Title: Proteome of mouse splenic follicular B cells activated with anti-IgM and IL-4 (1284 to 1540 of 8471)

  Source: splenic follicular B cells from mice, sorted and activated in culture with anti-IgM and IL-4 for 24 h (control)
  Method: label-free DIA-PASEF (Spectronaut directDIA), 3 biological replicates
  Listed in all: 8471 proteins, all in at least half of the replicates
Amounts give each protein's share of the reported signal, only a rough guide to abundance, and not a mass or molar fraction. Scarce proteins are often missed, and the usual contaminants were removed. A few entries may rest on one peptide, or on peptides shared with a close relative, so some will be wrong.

1284. Dnajc8, DnaJ homolog subfamily C member 8: 0.016%
1285. Rela, Transcription factor p65: 0.016%
1286. Nasp, Nuclear autoantigenic sperm protein: 0.016%
1287. Nol6, Nucleolar protein 6: 0.016%
1288. Exosc2, Exosome complex component RRP4: 0.016%
1289. Hsdl1, Inactive hydroxysteroid dehydrogenase-like protein 1: 0.016%
1290. Naxe, NAD(P)H-hydrate epimerase: 0.016%
1291. Rufy1, RUN and FYVE domain-containing protein 1: 0.016%
1292. Gimap8, GTPase IMAP family member 8: 0.016%
1293. Cd2ap, CD2-associated protein: 0.016%
1294. Tmed7, D3Transmembrane p24 trafficking protein 7: 0.016%
1295. Oxct1, Succinyl-CoA:3-ketoacid coenzyme A transferase 1, mitochondrial: 0.016%
1296. Gbf1, Golgi-specific brefeldin A-resistance guanine nucleotide exchange factor 1: 0.016%
1297. Grpel1, GrpE protein homolog 1, mitochondrial: 0.016%
1298. Plpbp, Pyridoxal phosphate homeostasis protein: 0.016%
1299. Lrba, Lipopolysaccharide-responsive and beige-like anchor protein: 0.016%
1300. Ddx27, Probable ATP-dependent RNA helicase DDX27: 0.016%
1301. Hibch, 3-hydroxyisobutyryl-CoA hydrolase, mitochondrial: 0.016%
1302. Eps15l1, Epidermal growth factor receptor substrate 15-like 1: 0.016%
1303. Parvg, Gamma-parvin: 0.016%
1304. Rab4b, Ras-related protein Rab-4B: 0.016%
1305. Unc93b1, Protein unc-93 homolog B1: 0.016%
1306. Spcs2, Signal peptidase complex subunit 2: 0.016%
1307. Mbnl2, Muscleblind-like protein 2: 0.016%
1308. Myo9b, Unconventional myosin-IXb: 0.016%
1309. Fdxr, NADPH:adrenodoxin oxidoreductase, mitochondrial: 0.016%
1310. Nubp2, Cytosolic Fe-S cluster assembly factor NUBP2: 0.016%
1311. Cd47, Leukocyte surface antigen CD47: 0.016%
1312. Ppp2r5d, Q7Serine/threonine-protein phosphatase 2A 56 kDa regulatory subunit: 0.016%
1313. Itpr2, Inositol 1,4,5-trisphosphate-gated calcium channel ITPR2: 0.016%
1314. Nelfcd, Negative elongation factor D: 0.016%
1315. Tsnax, Translin-associated protein X: 0.016%
1316. Card11, Caspase recruitment domain-containing protein 11: 0.016%
1317. Acsl4, Long-chain-fatty-acid--CoA ligase 4: 0.016%
1318. Acss1, Acetyl-coenzyme A synthetase 2-like, mitochondrial: 0.016%
1319. Tbc1d1, TBC1 domain family member 1: 0.016%
1320. Gfpt1, Glutamine--fructose-6-phosphate aminotransferase [isomerizing] 1: 0.016%
1321. Cab39, Calcium-binding protein 39: 0.016%
1322. Unc45a, Protein unc-45 homolog A: 0.016%
1323. Cmpk2, UMP-CMP kinase 2, mitochondrial: 0.016%
1324. Gps1, COP9 signalosome complex subunit 1: 0.016%
1325. Rragc, Ras-related GTP-binding protein C: 0.016%
1326. Dhx8, ATP-dependent RNA helicase DHX8: 0.016%
1327. Opa1, Dynamin-like GTPase OPA1, mitochondrial: 0.016%
1328. Ikzf3, Zinc finger protein Aiolos: 0.016%
1329. Eif3g, Eukaryotic translation initiation factor 3 subunit G: 0.016%
1330. Mif4gd, MIF4G domain-containing protein: 0.016%
1331. Ighd, A0A0A6Immunoglobulin heavy constant delta: 0.016%
1332. Uba7, Ubiquitin-like modifier-activating enzyme 7: 0.016%
1333. Pgap1, GPI inositol-deacylase: 0.016%
1334. Ppp6c, Serine/threonine-protein phosphatase 6 catalytic subunit: 0.016%
1335. Apmap, Adipocyte plasma membrane-associated protein: 0.016%
1336. Atxn2l, Ataxin-2-like protein: 0.016%
1337. Cluh, Clustered mitochondria protein homolog: 0.016%
1338. Bop1, Ribosome biogenesis protein BOP1: 0.016%
1339. Septin9, Septin-9: 0.016%
1340. Gorasp2, Golgi reassembly-stacking protein 2: 0.016%
1341. Dennd4b, DENN domain-containing protein 4B: 0.016%
1342. Mat2b, Methionine adenosyltransferase 2 subunit beta: 0.016%
1343. Safb, Scaffold attachment factor B1: 0.015%
1344. Hsd17b4, Peroxisomal multifunctional enzyme type 2: 0.015%
1345. Anapc1, Anaphase-promoting complex subunit 1: 0.015%
1346. Ptma, Prothymosin alpha: 0.015%
1347. Scp2, Sterol carrier protein 2: 0.015%
1348. Rpa3, Replication protein A 14 kDa subunit: 0.015%
1349. Prpf3, U4/U6 small nuclear ribonucleoprotein Prp3: 0.015%
1350. Tpd52l2, Tumor protein D54: 0.015%
1351. Kpna3, Importin subunit alpha-4: 0.015%
1352. Pik3r4, Phosphoinositide 3-kinase regulatory subunit 4: 0.015%
1353. Usp15, Ubiquitin carboxyl-terminal hydrolase 15: 0.015%
1354. Ipo9, Importin-9: 0.015%
1355. Cul3, Cullin-3: 0.015%
1356. Tbca, Tubulin-specific chaperone A: 0.015%
1357. Utp4, U3 small nucleolar RNA-associated protein 4 homolog: 0.015%
1358. Magoh, Protein mago nashi homolog: 0.015%
1359. Sh2b1, SH2B adapter protein 1: 0.015%
1360. Oga, Protein O-GlcNAcase: 0.015%
1361. Clint1, Clathrin interactor 1: 0.015%
1362. Ndufs2, NADH dehydrogenase [ubiquinone] iron-sulfur protein 2, mitochondrial: 0.015%
1363. Fth1, Ferritin heavy chain: 0.015%
1364. Larp7, La-related protein 7: 0.015%
1365. Cbx1, Chromobox protein homolog 1: 0.015%
1366. Bccip, BRCA2 and CDKN1A-interacting protein: 0.015%
1367. Dok3, Docking protein 3: 0.015%
1368. Ppp3r1, Calcineurin subunit B type 1: 0.015%
1369. Map1s, Microtubule-associated protein 1S: 0.015%
1370. Atp5pf, ATP synthase peripheral stalk subunit F6, mitochondrial: 0.015%
1371. Ppih, Peptidyl-prolyl cis-trans isomerase H: 0.015%
1372. Rab18, Ras-related protein Rab-18: 0.015%
1373. Nisch, Nischarin: 0.015%
1374. Wdr75, WD repeat-containing protein 75: 0.015%
1375. Rock2, Rho-associated protein kinase 2: 0.015%
1376. Bzw1, eIF5-mimic protein 2: 0.015%
1377. Mri1, Methylthioribose-1-phosphate isomerase: 0.015%
1378. Arhgef2, Rho guanine nucleotide exchange factor 2: 0.015%
1379. Ubap2l, Ubiquitin-associated protein 2-like: 0.015%
1380. Gemin5, Gem-associated protein 5: 0.015%
1381. Coro1b, Coronin-1B: 0.015%
1382. Dffa, DNA fragmentation factor subunit alpha: 0.015%
1383. Rab8a, Ras-related protein Rab-8A: 0.015%
1384. Papss1, Bifunctional 3'-phosphoadenosine 5'-phosphosulfate synthase 1: 0.015%
1385. Trnt1, CCA tRNA nucleotidyltransferase 1, mitochondrial: 0.015%
1386. Ppa2, Inorganic pyrophosphatase 2, mitochondrial: 0.015%
1387. Stat6, Signal transducer and transcription activator 6: 0.015%
1388. Ugp2, UTP--glucose-1-phosphate uridylyltransferase: 0.015%
1389. Mtor, Serine/threonine-protein kinase mTOR: 0.015%
1390. Pdlim5, PDZ and LIM domain protein 5: 0.015%
1391. Mlec, Malectin: 0.015%
1392. Cul2, Cullin-2: 0.015%
1393. Clic4, Chloride intracellular channel protein 4: 0.015%
1394. Ass1, Argininosuccinate synthase: 0.015%
1395. Naa50, N-alpha-acetyltransferase 50: 0.015%
1396. Naa25, N-alpha-acetyltransferase 25, NatB auxiliary subunit: 0.015%
1397. Pgrmc2, Membrane-associated progesterone receptor component 2: 0.015%
1398. Sypl1, Synaptophysin-like protein 1: 0.015%
1399. Eif2a, Eukaryotic translation initiation factor 2A: 0.015%
1400. Strn, Striatin: 0.015%
1401. Rpf2, Ribosome production factor 2 homolog: 0.015%
1402. Lsm8, U6 snRNA-associated Sm-like protein LSm8: 0.015%
1403. Pafah1b3, Platelet-activating factor acetylhydrolase IB subunit alpha1: 0.015%
1404. Otulin, Ubiquitin thioesterase otulin: 0.015%
1405. Jak1, Tyrosine-protein kinase JAK1: 0.015%
1406. Cul5, Cullin-5: 0.015%
1407. Rpa2, Replication protein A 32 kDa subunit: 0.015%
1408. Hibadh, 3-hydroxyisobutyrate dehydrogenase, mitochondrial: 0.014%
1409. Papola, Poly(A) polymerase alpha: 0.014%
1410. Ifi211, Interferon-activable protein 211: 0.014%
1411. Cwf19l1, CWF19-like protein 1: 0.014%
1412. Nhp2, H/ACA ribonucleoprotein complex subunit 2: 0.014%
1413. Elp1, Elongator complex protein 1: 0.014%
1414. Atp8a1, Phospholipid-transporting ATPase IA: 0.014%
1415. Elp3, Elongator complex protein 3: 0.014%
1416. Vbp1, Prefoldin subunit 3: 0.014%
1417. Gatad2a, Transcriptional repressor p66 alpha: 0.014%
1418. Sec13, Protein SEC13 homolog: 0.014%
1419. Nedd9, Enhancer of filamentation 1: 0.014%
1420. Rrbp1, Ribosome-binding protein 1: 0.014%
1421. Rpl36a, Large ribosomal subunit protein eL42: 0.014%
1422. Stt3a, Dolichyl-diphosphooligosaccharide--protein glycosyltransferase subunit STT3A: 0.014%
1423. Babam1, BRISC and BRCA1-A complex member 1: 0.014%
1424. Armc10, Armadillo repeat-containing protein 10: 0.014%
1425. Vps16, Vacuolar protein sorting-associated protein 16 homolog: 0.014%
1426. Was, Actin nucleation-promoting factor WAS: 0.014%
1427. Rpl7l1, Large ribosomal subunit protein uL30-like 1: 0.014%
1428. Rbm8a, RNA-binding protein 8A: 0.014%
1429. Capns1, Calpain small subunit 1: 0.014%
1430. Prpf38b, Pre-mRNA-splicing factor 38B: 0.014%
1431. Thoc1, THO complex subunit 1: 0.014%
1432. Atp6v0d1, V-type proton ATPase subunit d 1: 0.014%
1433. Wbp11, WW domain-binding protein 11: 0.014%
1434. Vps33b, Vacuolar protein sorting-associated protein 33B: 0.014%
1435. Pef1, Peflin: 0.014%
1436. Emg1, Ribosomal RNA small subunit methyltransferase NEP1: 0.014%
1437. Dpp9, Dipeptidyl peptidase 9: 0.014%
1438. Ufl1, E3 UFM1-protein ligase 1: 0.014%
1439. Ifi35, Interferon-induced 35 kDa protein homolog: 0.014%
1440. Man1a1, Mannosyl-oligosaccharide 1,2-alpha-mannosidase IA: 0.014%
1441. Ube3a, Ubiquitin-protein ligase E3A: 0.014%
1442. Dhx38, Q80RNA helicase: 0.014%
1443. Fcrla, Fc receptor-like A: 0.014%
1444. Lrrk2, Leucine-rich repeat serine/threonine-protein kinase 2: 0.014%
1445. Arhgef6, Rho guanine nucleotide exchange factor 6: 0.014%
1446. Snx3, Sorting nexin-3: 0.014%
1447. Hat1, Histone acetyltransferase type B catalytic subunit: 0.014%
1448. Prpf38a, Pre-mRNA-splicing factor 38A: 0.014%
1449. Pelp1, Proline-, glutamic acid- and leucine-rich protein 1: 0.014%
1450. Ubr5, E3 ubiquitin-protein ligase UBR5: 0.014%
1451. Seh1l, Nucleoporin SEH1: 0.014%
1452. Parp14, Protein mono-ADP-ribosyltransferase PARP14: 0.014%
1453. Smg1, Serine/threonine-protein kinase SMG1: 0.014%
1454. Crnkl1, Crooked neck-like protein 1: 0.014%
1455. Bclaf1, Bcl-2-associated transcription factor 1: 0.014%
1456. Kdm3b, Lysine-specific demethylase 3B: 0.014%
1457. Atrx, Transcriptional regulator ATRX: 0.014%
1458. Themis2, Protein THEMIS2: 0.014%
1459. Vps35l, VPS35 endosomal protein-sorting factor-like: 0.014%
1460. Btaf1, E9B-TFIID TATA-box binding protein associated factor 1: 0.014%
1461. Cpox, Oxygen-dependent coproporphyrinogen-III oxidase, mitochondrial: 0.014%
1462. Drg2, Developmentally-regulated GTP-binding protein 2: 0.014%
1463. Upf2, Regulator of nonsense transcripts 2: 0.014%
1464. Sdf2l1, Stromal cell-derived factor 2-like protein 1: 0.014%
1465. Lss, Lanosterol synthase: 0.014%
1466. Bacc1, BPTF-associated chromatin complex component 1: 0.014%
1467. Arpc5l, Actin-related protein 2/3 complex subunit 5-like protein: 0.014%
1468. Ndufab1, Acyl carrier protein, mitochondrial: 0.014%
1469. Erlin2, Erlin-2: 0.014%
1470. Heatr5b, HEAT repeat-containing protein 5B: 0.014%
1471. Plekha2, Pleckstrin homology domain-containing family A member 2: 0.014%
1472. Kpna6, Importin subunit alpha-7: 0.014%
1473. Apip, Methylthioribulose-1-phosphate dehydratase: 0.014%
1474. Tfam, Transcription factor A, mitochondrial: 0.014%
1475. Lactb, Serine beta-lactamase-like protein LACTB, mitochondrial: 0.014%
1476. Sfxn1, Sideroflexin-1: 0.014%
1477. Snrpb2, U2 small nuclear ribonucleoprotein B'': 0.014%
1478. Pcnp, PEST proteolytic signal-containing nuclear protein: 0.014%
1479. Atl3, Atlastin-3: 0.014%
1480. Ptpn11, Tyrosine-protein phosphatase non-receptor type 11: 0.014%
1481. Usp47, Ubiquitin carboxyl-terminal hydrolase 47: 0.014%
1482. Wdr12, Ribosome biogenesis protein WDR12: 0.014%
1483. Znf706, Zinc finger protein 706: 0.014%
1484. Cggbp1, CGG triplet repeat-binding protein 1: 0.014%
1485. Rae1, mRNA export factor: 0.014%
1486. Htt, Huntingtin: 0.014%
1487. Nae1, NEDD8-activating enzyme E1 regulatory subunit: 0.014%
1488. Nup54, Nuclear pore complex protein Nup54: 0.014%
1489. Ablim1, Actin-binding LIM protein 1: 0.014%
1490. Gak, Cyclin-G-associated kinase: 0.014%
1491. Limd2, LIM domain-containing protein 2: 0.014%
1492. Coq6, Ubiquinone biosynthesis monooxygenase COQ6, mitochondrial: 0.014%
1493. Dera, Deoxyribose-phosphate aldolase: 0.014%
1494. Eif5a, Eukaryotic translation initiation factor 5A-1: 0.014%
1495. Nup214, Nuclear pore complex protein Nup214: 0.013%
1496. Hspa14, Heat shock 70 kDa protein 14: 0.013%
1497. Ahctf1, Protein ELYS: 0.013%
1498. Cstb, Cystatin-B: 0.013%
1499. Fis1, Mitochondrial fission 1 protein: 0.013%
1500. Ppp6r1, Serine/threonine-protein phosphatase 6 regulatory subunit 1: 0.013%
1501. Srsf5, Serine/arginine-rich splicing factor 5: 0.013%
1502. Wdr43, WD repeat-containing protein 43: 0.013%
1503. Fli1, Friend leukemia integration 1 transcription factor: 0.013%
1504. Nomo1, BOS complex subunit NOMO1: 0.013%
1505. Lsm4, U6 snRNA-associated Sm-like protein LSm4: 0.013%
1506. Nudt16l1, Tudor-interacting repair regulator protein: 0.013%
1507. Nrbp1, Nuclear receptor-binding protein: 0.013%
1508. Wdr3, WD repeat-containing protein 3: 0.013%
1509. Morc3, MORC family CW-type zinc finger protein 3: 0.013%
1510. Tial1, Nucleolysin TIAR: 0.013%
1511. Wdr74, WD repeat-containing protein 74: 0.013%
1512. Xpot, Exportin-T: 0.013%
1513. Timm44, Mitochondrial import inner membrane translocase subunit TIM44: 0.013%
1514. Rnpep, Aminopeptidase B: 0.013%
1515. Dmxl1, DmX-like protein 1: 0.013%
1516. Stat2, Signal transducer and activator of transcription 2: 0.013%
1517. Rrs1, Ribosome biogenesis regulatory protein homolog: 0.013%
1518. Pcmt1, Protein-L-isoaspartate(D-aspartate) O-methyltransferase: 0.013%
1519. Aimp1, Aminoacyl tRNA synthase complex-interacting multifunctional protein 1: 0.013%
1520. Pfdn2, Prefoldin subunit 2: 0.013%
1521. Las1l, Ribosomal biogenesis protein LAS1L: 0.013%
1522. Por, NADPH--cytochrome P450 reductase: 0.013%
1523. Eif2s3x, Eukaryotic translation initiation factor 2 subunit 3, X-linked: 0.013%
1524. Gtpbp1, GTP-binding protein 1: 0.013%
1525. Gna13, Guanine nucleotide-binding protein subunit alpha-13: 0.013%
1526. Matk, Megakaryocyte-associated tyrosine-protein kinase: 0.013%
1527. Atp13a1, Endoplasmic reticulum transmembrane helix translocase: 0.013%
1528. Smarcb1, SWI/SNF-related matrix-associated actin-dependent regulator of chromatin subfamily B member 1: 0.013%
1529. Ctdp1, RNA polymerase II subunit A C-terminal domain phosphatase: 0.013%
1530. Osgep, tRNA N6-adenosine threonylcarbamoyltransferase: 0.013%
1531. Nip7, 60S ribosome subunit biogenesis protein NIP7 homolog: 0.013%
1532. Nipsnap1, Protein NipSnap homolog 1: 0.013%
1533. Adnp, Activity-dependent neuroprotector homeobox protein: 0.013%
1534. Gapvd1, GTPase-activating protein and VPS9 domain-containing protein 1: 0.013%
1535. Hsd17b11, Estradiol 17-beta-dehydrogenase 11: 0.013%
1536. Sh3bgrl, Adapter Sh3bgrl: 0.013%
1537. Lsm3, U6 snRNA-associated Sm-like protein LSm3: 0.013%
1538. Wbp2, WW domain-binding protein 2: 0.013%
1539. Ppp4c, Serine/threonine-protein phosphatase 4 catalytic subunit: 0.013%
1540. Nampt, Nicotinamide phosphoribosyltransferase: 0.013%